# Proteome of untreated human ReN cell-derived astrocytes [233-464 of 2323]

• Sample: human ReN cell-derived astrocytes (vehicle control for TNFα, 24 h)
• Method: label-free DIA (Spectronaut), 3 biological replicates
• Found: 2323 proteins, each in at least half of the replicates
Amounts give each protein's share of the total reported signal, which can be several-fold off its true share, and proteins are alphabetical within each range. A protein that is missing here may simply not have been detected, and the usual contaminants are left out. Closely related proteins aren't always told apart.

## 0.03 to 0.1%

| Gene name | Name |
| --- | --- |
| AHCY | Adenosylhomocysteinase |
| ATP2A2 | Sarcoplasmic/endoplasmic reticulum calcium ATPase 2 |
| ATP5H |  |
| CCT3 | T-complex protein 1 subunit gamma |
| DCTN2 | Dynactin subunit 2 |
| DPP7 | Dipeptidyl peptidase 2 |
| G6PD | Glucose-6-phosphate 1-dehydrogenase |
| GNAS |  |
| GSN | Gelsolin |
| IDH1 | Isocitrate dehydrogenase [NADP] cytoplasmic |
| ILF2 | Interleukin enhancer-binding factor 2 |
| LRPPRC | Leucine-rich PPR motif-containing protein, mitochondrial |
| MATR3 | Matrin-3 |
| RPL13 | Large ribosomal subunit protein eL13 |
| RPL27 | Large ribosomal subunit protein eL27 |
| RPL4 | Large ribosomal subunit protein uL4 |
| RPLP0 | Large ribosomal subunit protein uL10 |
| RPS14 | Small ribosomal subunit protein uS11 |
| RPS5 | Small ribosomal subunit protein uS7 |
| STMN1 | Stathmin |
| TPM4 | Tropomyosin alpha-4 chain |
| TRAP1 | Heat shock protein 75 kDa, mitochondrial |
| UBE2N | Ubiquitin-conjugating enzyme E2 N |
| YWHAQ | 14-3-3 protein theta |

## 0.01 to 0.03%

| Symbol | Protein name |
| --- | --- |
| AARS |  |
| ACAA2 | 3-ketoacyl-CoA thiolase, mitochondrial |
| ACOX1 | Peroxisomal acyl-coenzyme A oxidase 1 |
| ACTN1 | Alpha-actinin-1 |
| ACTR3 | Actin-related protein 3 |
| AK2 | Adenylate kinase 2, mitochondrial |
| ALDH4A1 | Delta-1-pyrroline-5-carboxylate dehydrogenase, mitochondrial |
| ALDH6A1 | Methylmalonate-semialdehyde/malonate-semialdehyde dehydrogenase [acylating], mitochondrial |
| ANP32A | Acidic leucine-rich nuclear phosphoprotein 32 family member A |
| ANXA7 | Annexin A7 |
| AP2B1 | AP-2 complex subunit beta |
| APEX1 | DNA repair nuclease/redox regulator APEX1 |
| ARPC3 | Actin-related protein 2/3 complex subunit 3 |
| ARPC4 | Actin-related protein 2/3 complex subunit 4 |
| ASNA1 |  |
| ASS1 | Argininosuccinate synthase |
| ATP5C1 |  |
| ATP5L |  |
| ATP6V1A | V-type proton ATPase catalytic subunit A |
| BANF1 | Barrier-to-autointegration factor |
| CA2 | Carbonic anhydrase 2 |
| CALD1 | Caldesmon |
| CALM1/CALM2/CALM3 | Calmodulin-1 |
| CAMK2D | Calcium/calmodulin-dependent protein kinase type II subunit delta |
| CAP1 | Adenylyl cyclase-associated protein 1 |
| CAPN1 | Calpain-1 catalytic subunit |
| CAPN2 | Calpain-2 catalytic subunit |
| CAPNS1 | Calpain small subunit 1 |
| CAPZA2 | F-actin-capping protein subunit alpha-2 |
| CARS |  |
| CCT2 | T-complex protein 1 subunit beta |
| CCT4 | T-complex protein 1 subunit delta |
| CCT7 | T-complex protein 1 subunit eta |
| CCT8 | T-complex protein 1 subunit theta |
| CD59 | CD59 glycoprotein |
| CD74 | HLA class II histocompatibility antigen gamma chain |
| CDC42 | Cell division control protein 42 homolog |
| CNDP2 | Cytosolic non-specific dipeptidase |
| CNN3 | Calponin-3 |
| COX4I1 | Cytochrome c oxidase subunit 4 isoform 1, mitochondrial |
| COX5A | Cytochrome c oxidase subunit 5A, mitochondrial |
| COX5B | Cytochrome c oxidase subunit 5B, mitochondrial |
| CPNE1 | Copine-1 |
| CPNE3 | Copine-3 |
| CRYZ | Quinone oxidoreductase |
| CTNNB1 | Catenin beta-1 |
| CTNND1 | Catenin delta-1 |
| CTSA | Lysosomal protective protein |
| CTTN | Src substrate cortactin |
| CYB5R3 | NADH-cytochrome b5 reductase 3 |
| CYCS | Cytochrome c |
| CYFIP1 | Cytoplasmic FMR1-interacting protein 1 |
| DARS |  |
| DBN1 | Drebrin |
| DDB1 | DNA damage-binding protein 1 |
| DDOST | Dolichyl-diphosphooligosaccharide--protein glycosyltransferase 48 kDa subunit |
| DDX1 | ATP-dependent RNA helicase DDX1 |
| DDX5 | Probable ATP-dependent RNA helicase DDX5 |
| DLAT | Dihydrolipoyllysine-residue acetyltransferase component of pyruvate dehydrogenase complex, mitochondrial |
| DLD | Dihydrolipoyl dehydrogenase, mitochondrial |
| DLST | Dihydrolipoyllysine-residue succinyltransferase component of 2-oxoglutarate dehydrogenase complex, mitochondrial |
| ECH1 | Delta(3,5)-Delta(2,4)-dienoyl-CoA isomerase, mitochondrial |
| ECHS1 | Enoyl-CoA hydratase, mitochondrial |
| EEF1D | Elongation factor 1-delta |
| EIF3A | Eukaryotic translation initiation factor 3 subunit A |
| EIF5A | Eukaryotic translation initiation factor 5A-1 |
| ERP29 | Endoplasmic reticulum resident protein 29 |
| FABP5 | Fatty acid-binding protein 5 |
| FBL | rRNA 2'-O-methyltransferase fibrillarin |
| FUBP1 | Far upstream element-binding protein 1 |
| GBA |  |
| GLB1 | Beta-galactosidase |
| GLG1 | Golgi apparatus protein 1 |
| GLO1 | Lactoylglutathione lyase |
| GNG12 | Guanine nucleotide-binding protein G(I)/G(S)/G(O) subunit gamma-12 |
| GNS | N-acetylglucosamine-6-sulfatase |
| GPI | Glucose-6-phosphate isomerase |
| H2AFZ |  |
| HEXB | Beta-hexosaminidase subunit beta |
| HIST1H2AG |  |
| HLA-A | HLA class I histocompatibility antigen, A alpha chain |
| HMGB1 | High mobility group protein B1 |
| HNRNPD | Heterogeneous nuclear ribonucleoprotein D0 |
| HNRNPF | Heterogeneous nuclear ribonucleoprotein F |
| HNRNPL | Heterogeneous nuclear ribonucleoprotein L |
| IARS |  |
| IMPDH2 | Inosine-5'-monophosphate dehydrogenase 2 |
| IQGAP1 | Ras GTPase-activating-like protein IQGAP1 |
| ITGAV | Integrin alpha-V |
| IVD | Isovaleryl-CoA dehydrogenase, mitochondrial |
| KHSRP | Far upstream element-binding protein 2 |
| KPNB1 | Importin subunit beta-1 |
| KTN1 | Kinectin |
| LAP3 | Cytosol aminopeptidase |
| LGALS3BP | Galectin-3-binding protein |
| LMNB1 | Lamin-B1 |
| LMNB2 | Lamin-B2 |
| LRRC59 | Leucine-rich repeat-containing protein 59 |
| MAOB | Amine oxidase [flavin-containing] B |
| MAP1LC3B2/MAP1LC3B | Microtubule-associated protein 1 light chain 3 beta 2 |
| MAPK3 | Mitogen-activated protein kinase 3 |
| MAPRE1 | Microtubule-associated protein RP/EB family member 1 |
| MRC2 | C-type mannose receptor 2 |
| MT-CO2 | Cytochrome c oxidase subunit 2 |
| MVP | Major vault protein |
| MYH10 | Myosin-10 |
| MYL6B | Myosin light chain 6B |
| MYOF | Myoferlin |
| NAMPT | Nicotinamide phosphoribosyltransferase |
| NARS |  |
| NARS2 | Asparaginyl-tRNA synthetase |
| NCEH1 | Neutral cholesterol ester hydrolase 1 |
| NEFL | Neurofilament light polypeptide |
| NNMT | Nicotinamide N-methyltransferase |
| NONO | Non-POU domain-containing octamer-binding protein |
| PAFAH1B2 | Platelet-activating factor acetylhydrolase IB subunit alpha2 |
| PAFAH1B3 | Platelet-activating factor acetylhydrolase IB subunit alpha1 |
| PAICS | Bifunctional phosphoribosylaminoimidazole carboxylase/phosphoribosylaminoimidazole succinocarboxamide synthetase |
| PCBP1 | Poly(rC)-binding protein 1 |
| PDHA1 | Pyruvate dehydrogenase E1 component subunit alpha, somatic form, mitochondrial |
| PEA15 | Astrocytic phosphoprotein PEA-15 |
| PFN1 | Profilin-1 |
| PFN2 | Profilin-2 |
| PGLS | 6-phosphogluconolactonase |
| PGM1 | Phosphoglucomutase-1 |
| PLBD2 | Putative phospholipase B-like 2 |
| PLIN3 | Perilipin-3 |
| PPP1CA | Serine/threonine-protein phosphatase PP1-alpha catalytic subunit |
| PPP2CA | Serine/threonine-protein phosphatase 2A catalytic subunit alpha isoform |
| PRCP | Lysosomal Pro-X carboxypeptidase |
| PRKCSH | Glucosidase 2 subunit beta |
| PRPS1 | Ribose-phosphate pyrophosphokinase 1 |
| PSMA1 | Proteasome subunit alpha type-1 |
| PSMD2 | 26S proteasome non-ATPase regulatory subunit 2 |
| PTBP1 | Polypyrimidine tract-binding protein 1 |
| PTGFRN | Prostaglandin F2 receptor negative regulator |
| PYGB | Glycogen phosphorylase, brain form |
| QKI | KH domain-containing RNA-binding protein QKI |
| RAB11B | Ras-related protein Rab-11B |
| RAB35 | Ras-related protein Rab-35 |
| RAB6A | Ras-related protein Rab-6A |
| RAP1B | Ras-related protein Rap-1b |
| RCN1 | Reticulocalbin-1 |
| RFTN1 | Raftlin |
| RNH1 | Ribonuclease inhibitor |
| RPL10 | Large ribosomal subunit protein uL16 |
| RPL10A | Large ribosomal subunit protein uL1 |
| RPL14 | Large ribosomal subunit protein eL14 |
| RPL15 | Large ribosomal subunit protein eL15 |
| RPL17 | Large ribosomal subunit protein uL22 |
| RPL18 | Large ribosomal subunit protein eL18 |
| RPL19 | Large ribosomal subunit protein eL19 |
| RPL23 | Large ribosomal subunit protein uL14 |
| RPL26L1 | Ribosomal protein uL24-like |
| RPL27A | Large ribosomal subunit protein uL15 |
| RPL3 | Large ribosomal subunit protein uL3 |
| RPL31 | Large ribosomal subunit protein eL31 |
| RPL38 | Large ribosomal subunit protein eL38 |
| RPL5 | Large ribosomal subunit protein uL18 |
| RPL7A | Large ribosomal subunit protein eL8 |
| RPL8 | Large ribosomal subunit protein uL2 |
| RPLP1 | Large ribosomal subunit protein P1 |
| RPS12 | Small ribosomal subunit protein eS12 |
| RPS21 | Small ribosomal subunit protein eS21 |
| RPS26/RPS26P11 | Small ribosomal subunit protein eS26 |
| RPS27L | Ribosomal protein eS27-like |
| RPS28 | Small ribosomal subunit protein eS28 |
| RPS7 | Small ribosomal subunit protein eS7 |
| RUVBL1 | RuvB-like 1 |
| RUVBL2 | RuvB-like 2 |
| SCARB2 | Lysosome membrane protein 2 |
| SCP2 | Sterol carrier protein 2 |
| SCRN1 | Secernin-1 |
| SET | Protein SET |
| SF3B3 | Splicing factor 3B subunit 3 |
| SFPQ | Splicing factor, proline- and glutamine-rich |
| SFXN3 | Sideroflexin-3 |
| SH3BGRL3 | SH3 domain-binding glutamic acid-rich-like protein 3 |
| SLC25A4 | ADP/ATP translocase 1 |
| SLC3A2 | Amino acid transporter heavy chain SLC3A2 |
| SNRPD2 | Small nuclear ribonucleoprotein Sm D2 |
| SNX3 | Sorting nexin-3 |
| SPARC | SPARC |
| SRSF1 | Serine/arginine-rich splicing factor 1 |
| SRSF3 | Serine/arginine-rich splicing factor 3 |
| SRSF6 | Serine/arginine-rich splicing factor 6 |
| SSB | Lupus La protein |
| SSBP1 | Single-stranded DNA-binding protein, mitochondrial |
| ST13 | Hsc70-interacting protein |
| STIP1 | Stress-induced-phosphoprotein 1 |
| TALDO1 | Transaldolase |
| TCP1 | T-complex protein 1 subunit alpha |
| TMEM43 | Transmembrane protein 43 |
| TRIM28 | Transcription intermediary factor 1-beta |
| TROVE2 |  |
| UBE2V1 | Ubiquitin-conjugating enzyme E2 variant 1 |
| UQCRC1 | Cytochrome b-c1 complex subunit 1, mitochondrial |
| USP5 | Ubiquitin carboxyl-terminal hydrolase 5 |
| VAT1 | Synaptic vesicle membrane protein VAT-1 homolog |
| VDAC1 | Non-selective voltage-gated ion channel VDAC1 |
| VDAC3 | Non-selective voltage-gated ion channel VDAC3 |
| VPS35 | Vacuolar protein sorting-associated protein 35 |
| WARS |  |
| WDR1 | WD repeat-containing protein 1 |
| XPNPEP3 | Xaa-Pro aminopeptidase 3 |
| XRCC5 | X-ray repair cross-complementing protein 5 |
| XRCC6 | X-ray repair cross-complementing protein 6 |
| YES1 | Tyrosine-protein kinase Yes |